Tdrd3, Tudor domain-containing protein 3 in Mus musculus

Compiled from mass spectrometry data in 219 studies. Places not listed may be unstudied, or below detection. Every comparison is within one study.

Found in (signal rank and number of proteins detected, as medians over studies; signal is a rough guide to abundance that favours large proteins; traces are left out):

tenocytes	rank 1100 of 6200 (1 study)
reticulocytes	rank 1200 of 2700 (1 study)
mini-oocytes	rank 1800 of 6000 (1 study)
induced regulatory T cells	rank 1600 of 3800 (1 study)
intestine	rank 2300 of 8000 (1 study)
podocytes	rank 2300 of 7400 (1 study)
cortical neurons	rank 2000 of 5800 (4 studies, 1600 to 3600)
colon epithelium (Mus musculus with Citrobacter rodentium)	rank 2200 of 6300 (1 study)
late 1-cell embryo	rank 2000 of 5200 (2 studies, 1600 to 2400)
muscle-tendon junction	rank 1600 of 3400 (1 study)
MII oocytes	rank 2100 of 5200 (2 studies, 1900 to 2200)
neocortex	rank 2000 of 5100 (1 study)
anterior presomitic mesoderm	rank 2500 of 7500 (1 study)
late 2-cell embryo	rank 2100 of 5200 (2 studies, 1800 to 2400)
posterior presomitic mesoderm	rank 2500 of 7400 (1 study)
B16-F10 cells	rank 2500 of 7400 (1 study)
bone marrow inflammatory monocytes	rank 2400 of 6700 (1 study)
cortical neurons (Mus musculus with West Nile virus)	rank 2100 of 4800 (1 study)
blood progenitor cells	rank 2700 of 8300 (1 study)
somites	rank 2600 of 7500 (1 study)
embryo head	rank 2600 of 7400 (1 study)
spinal cord stem cell cultures	rank 2200 of 4900 (1 study)
cardiomyocytes	rank 2400 of 5800 (2 studies, 2300 to 2500)
oocytes	rank 2000 of 3700 (3 studies, 820 to 2400)
dorsal root ganglion	rank 2900 of 7900 (3 studies, 2300 to 3900)
round spermatids	rank 2700 of 6100 (2 studies, 2200 to 3200)
muscle	rank 2000 of 3500 (1 study)
full-grown oocytes	rank 2100 of 3800 (2 studies, 1900 to 2400)
embryo	rank 2600 of 5400 (2 studies, 2200 to 2900)
activated CD4+ T cells	rank 2500 of 4800 (1 study)
preCFU-E bone marrow progenitors	rank 2400 of 4400 (1 study)
heart left ventricle	rank 2600 of 5100 (1 study)
head	rank 2800 of 5800 (1 study)
Neuro-2a cells	rank 3100 of 7200 (2 studies, 2000 to 4200)
pancreatic islets	rank 3400 of 8400 (3 studies, 2600 to 4000)
tendon	rank 2200 of 3600 (1 study)
glomeruli	rank 3600 of 9700 (1 study)
pancreas	rank 3200 of 7400 (2 studies, 1900 to 4500)
IMG microglial cells	rank 3300 of 7700 (2 studies, 2000 to 4600)
paw skin	rank 3100 of 6900 (2 studies)
peritoneal mast cells	rank 2600 of 4700 (1 study)
preMegE bone marrow progenitors	rank 2500 of 4200 (1 study)
fetal liver HSPCs	rank 2300 of 3800 (1 study)
skeletal muscle	rank 2300 of 3800 (5 studies, 1700 to 5600)
spermatocytes	rank 3200 of 7000 (1 study)
embryonic cerebral cortex	rank 3000 of 6200 (2 studies, 2400 to 3600)
spermatogonia	rank 3300 of 7300 (1 study)
bone marrow-derived macrophages	rank 3500 of 7800 (1 study)
diaphragm	rank 3100 of 6100 (1 study)
heart	rank 2500 of 4200 (3 studies, 2200 to 4200)
MIN6 cells	rank 3600 of 8300 (1 study)
blastocyst	rank 2600 of 4400 (3 studies, 2200 to 2800)
naive CD4+ T cells	rank 2700 of 4500 (1 study)
inhibitory forebrain neurons	rank 2500 of 3800 (1 study)
colon epithelial cells	rank 3500 of 7300 (2 studies, 2700 to 4300)
lymph node T cells	rank 3400 of 7000 (1 study)
C2C12 cells	rank 3500 of 7200 (1 study)
ovary	rank 3700 of 7900 (1 study)
CD4+ T cells	rank 3600 of 7400 (3 studies, 3100 to 4500)
CD8+ T cells	rank 3500 of 7100 (9 studies, middle half 3200 to 4100)
AML cells	rank 3100 of 5600 (1 study)
colon	rank 4100 of 9400 (2 studies, 2100 to 6100)
lung	rank 3600 of 7300 (8 studies, middle half 3100 to 4100)
B cells	rank 3700 of 7500 (1 study)
nucleus pulposus	rank 2800 of 4300 (1 study)
soleus muscle	rank 3000 of 5000 (3 studies, 2700 to 3600)
hepatocytes	rank 3800 of 7700 (2 studies, 2300 to 5400)
hepatoma cells	rank 4100 of 8600 (1 study)
liver	rank 3600 of 6600 (17 studies, middle half 3100 to 4300)
glomerulus	rank 3600 of 6300 (3 studies, 2900 to 4000)
Th2 cells	rank 3800 of 7200 (2 studies, 3600 to 4000)
fibroblasts	rank 4000 of 7900 (1 study)
retinal progenitor cells	rank 3100 of 4700 (1 study)
embryonic fibroblasts	rank 3700 of 6800 (13 studies, middle half 3300 to 4100)
bone marrow monocytes	rank 2900 of 4200 (1 study)
leukemia stem cells	rank 3500 of 6100 (2 studies, 2400 to 4600)
kidney	rank 3900 of 7400 (6 studies, 950 to 5300)
cancer-associated fibroblasts	rank 3400 of 5500 (1 study)
mast cells	rank 3700 of 6600 (1 study)
T cells	rank 3800 of 6800 (2 studies, 3600 to 4000)
embryonic stem cells	rank 3700 of 6400 (9 studies, middle half 3200 to 4000)
Ba/F3 cells	rank 3500 of 5700 (1 study)
mIMCD3 cells	rank 3400 of 5500 (1 study)
neuroblastoma tumor	rank 4200 of 8200 (2 studies, 3300 to 5100)
pluripotent stem cells	rank 3900 of 7000 (1 study)
peritoneal exudate cells	rank 3200 of 4700 (1 study)
kidney tubules	rank 3600 of 6100 (2 studies, 2800 to 4500)
NIH-3T3 cells	rank 3900 of 6800 (3 studies, 3600 to 4300)
thymus	rank 4200 of 7900 (2 studies, 3400 to 5000)
spleen	rank 4300 of 8100 (5 studies, 1800 to 6000)
forebrain	rank 4200 of 7600 (1 study)
brain	rank 4200 of 7600 (9 studies, middle half 3900 to 4500)
RAW264.7 cells	rank 3800 of 6200 (1 study)
E0771 cells	rank 3700 of 6000 (1 study)
liver sinusoidal endothelial cells	rank 3900 of 6500 (1 study)
cytotoxic T cells	rank 4000 of 6800 (3 studies, 3200 to 4300)
cerebellum	rank 3700 of 5500 (1 study)
striatum	rank 4400 of 7800 (3 studies, 3200 to 4400)
retina	rank 3800 of 5900 (2 studies, 2900 to 4700)
BMA3.1A7 cells	rank 3700 of 5500 (1 study)
intestinal epithelial cells	rank 4300 of 7300 (1 study)
gastruloids	rank 3700 of 5500 (1 study)
ML-1 cells	rank 4300 of 7100 (1 study)
BV-2 cells	rank 4300 of 7100 (2 studies, 3300 to 5200)
activated B cells	rank 4500 of 7800 (2 studies, 4200 to 4700)
cerebral cortex	rank 4200 of 6700 (4 studies, 830 to 4500)
hippocampus	rank 4300 of 7100 (4 studies, 2900 to 4500)
thalamus	rank 4900 of 8800 (1 study)
cardiac outflow tract	rank 4100 of 6200 (1 study)
MutuDC cells	rank 4200 of 6400 (1 study)
brown adipose tissue	rank 4300 of 6600 (2 studies, 3300 to 5300)
hematopoietic progenitor cells	rank 4300 of 6600 (1 study)
sciatic nerve	rank 4500 of 7100 (2 studies, 4300 to 4700)
testis	rank 4900 of 8400 (5 studies, 2800 to 5700)
NSC-34 cells	rank 4300 of 6300 (1 study)
muscle stem cells	rank 4500 of 6900 (1 study)
cortical astrocytes	rank 4400 of 6500 (1 study)
immortalized bone marrow-derived macrophages	rank 4400 of 6300 (1 study)
lung fibroblasts	rank 4700 of 7100 (1 study)
Hepa 1-6 cells	rank 5100 of 7800 (1 study)
large intestine	rank 4900 of 7300 (1 study)
kidney glomerulus	rank 5400 of 8800 (1 study)
pancreatic cancer cells	rank 4900 of 7100 (1 study)
thoracic aorta	rank 5400 of 7900 (1 study)
visceral adipose tissue	rank 5900 of 8700 (1 study)
subcutaneous adipose tissue	rank 6100 of 8700 (1 study)

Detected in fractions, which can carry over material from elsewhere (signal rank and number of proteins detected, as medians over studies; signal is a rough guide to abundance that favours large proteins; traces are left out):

heart left ventricle, soluble fraction	rank 1500 of 5500 (1 study)

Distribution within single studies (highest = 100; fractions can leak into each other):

paw skin 100, dorsal root ganglion 73, sciatic nerve 45, dorsal spinal cord 43
fractions of neural stem cells: cytosol 100, whole 55, nucleus 47

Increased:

LPS + IL-4 stimulation vs naive [primary B cells from mouse lymph nodes, activated in culture]: 3.1x (n=3)
activated vs naive [primary B cells from mouse lymph nodes]: 1.8x (n=3)
LPS and IL-4 (24 h) vs naive [CD19+ B cells sorted from lymph nodes of adult C57BL/6 mice]: 2.2x (n=3)
anti-CD40 + IL-4 (40 h) vs naive [B cells purified from lymph nodes of adult C57BL/6 mice]: 3.1x (n=3)
anti-IgM (40 h) vs naive [B cells purified from lymph nodes of adult C57BL/6 mice]: 2.3x (n=3)
anti-IgM + anti-CD40 (40 h) vs naive [B cells purified from lymph nodes of adult C57BL/6 mice]: 2.7x (n=3)
anti-IgM + anti-CD40 + IL-4 (40 h) vs naive [B cells purified from lymph nodes of adult C57BL/6 mice]: 2.5x (n=3)
anti-IgM + IL-4 (40 h) vs naive [B cells purified from lymph nodes of adult C57BL/6 mice]: 3.3x (n=3)
72 h vs 0 h [mouse embryonic stem cell-derived gastruloids]: 1.6x (n=3)
96 h vs 0 h [mouse embryonic stem cell-derived gastruloids]: 1.7x (n=3)
120 h vs 0 h [mouse embryonic stem cell-derived gastruloids]: 1.9x (n=3)
postnatal day 5 vs day 2 [oocytes isolated from mouse ovaries]: 1.6x (n=6)
Maea conditional knockout vs wild type [sorted blood reticulocytes of mice]: 1.4x (n=3)
Ube2h conditional knockout (Vav1-Cre) vs wild type [sorted blood reticulocytes of mice]: 1.9x (n=3)
Maea conditional knockout (Vav1-Cre) vs wild type [sorted blood reticulocytes of mice]: 2x (n=2)
early pachytene vs zygotene spermatocytes [sorted male germ cells from mouse testis]: 1.6x (n=3)

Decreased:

4 weeks vs 1 week of age [brain of C57BL/6J mice]: 1.8x (n=9)
CYLD-deficient vs wild-type, day 3 of reprogramming [mouse embryonic fibroblasts and early iPSC colonies during reprogramming with Yamanaka factors]: 1.7x (n=3)
CYLD-deficient vs wild-type, day 4 of reprogramming [mouse embryonic fibroblasts and early iPSC colonies during reprogramming with Yamanaka factors]: 1.9x (n=3)
transfected Kdo2-lipid A (1 ng/mL, 24 h) vs untreated [immortalized bone-marrow-derived macrophages from mice]: 2.2x (n=3)
Pam3CSK4 priming then transfected lipid IVa vs untreated [immortalized bone-marrow-derived macrophages from mice]: 3.3x (n=3)
C26 tumour-bearing cachexia vs PBS control, both vehicle-treated [liver of adult male CD2F1 mice]: 1.6x (n=4)
osmotic stress (sucrose 450 mosm/L, 24 h) vs control medium, both Bpgm knockdown [mouse embryonic fibroblast (MEF) cells]: 1.6x (n=5)
4 weeks vs 1 week of age [spleen of C57BL/6J mice]: 1.5x (n=10)
Mov10l1 conditional knockout vs littermate control [testes of adult mice]: 2.5x (n=5)

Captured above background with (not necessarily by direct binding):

SMNDC1 pull-down vs control pull-down [beta-TC3 mouse pancreatic beta cells]: quantified only in SMNDC1 IP (n=2)
UV cross-linked vs non-cross-linked, wild type [RNA-bound peptides from brain cells of 12-week-old wild-type and R6/2 Huntington's disease model mice]: quantified only in WT UV (n=5)
UV cross-linked vs non-cross-linked, R6/2 model [RNA-bound peptides from brain cells of 12-week-old wild-type and R6/2 Huntington's disease model mice]: quantified only in HD UV (n=5)
PSD95 turboID vs no turboID [streptavidin pull-downs of biotinylated proteins from mouse cortical neurons]: quantified only in PSD95 turboID (n=2)
anti-Menin pull-down vs control IgG pull-down [cerebral cortex of E18.5 mouse embryos]: 72x (n=2)
Myc-BirA*-TRIM9 deltaRING pull-down vs Myc-BirA* alone [streptavidin pull-downs of biotinylated proteins from cultured mouse embryonic cortical neurons]: 3.1x (n=2)
Myc-BirA*-TRIM67 deltaRING pull-down vs Myc-BirA* alone [streptavidin pull-downs of biotinylated proteins from cultured mouse embryonic cortical neurons]: 2.6x (n=2)
FUS pull-down vs control pull-down [affinity pull-downs from cultured mouse cells]: 2.5x (n=4)
BirA*-Roquin-1 pull-down vs BirA* alone [streptavidin pull-downs of BirA*-fusion proximity labeling in mouse embryonic fibroblasts (MEFs)]: 36x (n=4)
FLAG-Eif4a2 isoform 1 pull-down vs empty FLAG vector [anti-FLAG pull-downs from Eif4a2-knockout mouse embryonic stem cells]: quantified only in Eif4a2 iso1 (n=3)
wild-type SFPQ pull-down vs empty vector [co-immunoprecipitations from mouse N2A cells expressing HA-tagged human SFPQ variants or empty vector]: 3.6x (n=4)
altSFPQ pull-down vs empty vector [co-immunoprecipitations from mouse N2A cells expressing HA-tagged human SFPQ variants or empty vector]: 4x (n=4)
NLS-truncated SFPQ pull-down vs empty vector [co-immunoprecipitations from mouse N2A cells expressing HA-tagged human SFPQ variants or empty vector]: 3.6x (n=4)
wild-type SFPQ pull-down vs empty vector, both under oxidative stress [co-immunoprecipitations from mouse N2A cells expressing HA-tagged human SFPQ variants or empty vector]: 2.4x (n=4); this study has 2 more such comparisons

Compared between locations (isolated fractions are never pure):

dorsal spinal cord vs dorsal root ganglia [Mus musculus]: 1.7x lower (n=6)
nucleus vs cytosol [mouse neural stem cells]: 2.1x lower (n=4)

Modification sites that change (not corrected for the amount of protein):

S627 phosphorylation (Q91W18): norepinephrine (30 min) vs untreated [isolated pancreatic islets of mice]: 1.4x lower (n=3)
Y283 phosphotyrosine (Q91W18): Fgfr2 lacking exon 18 vs full-length Fgfr2 [mouse NMuMG mammary epithelial cells stably expressing the indicated construct]: 2.2x lower (n=3)